== Caenorhabditis elegans Spindle and kinetochore-associated protein 2 (CELE_F35H10.6) [Q20070] ==

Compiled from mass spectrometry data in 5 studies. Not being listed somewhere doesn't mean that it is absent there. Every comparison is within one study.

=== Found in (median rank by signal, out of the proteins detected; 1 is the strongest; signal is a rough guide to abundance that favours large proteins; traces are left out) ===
* whole organism; rank 2800 of 5200 (2 studies, 2500 to 3200)
* whole animal; rank 4000 of 6000 (1 study)

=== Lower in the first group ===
* whole L1 larvae of Caenorhabditis elegans (wild type N2); UV-B (60 mJ/cm2, 6 h) vs mock treatment: 1.8-fold (n=5)
* insoluble protein aggregates from Caenorhabditis elegans; day 6 vs day 0, wild type: quantified only in wt D0 (n=3)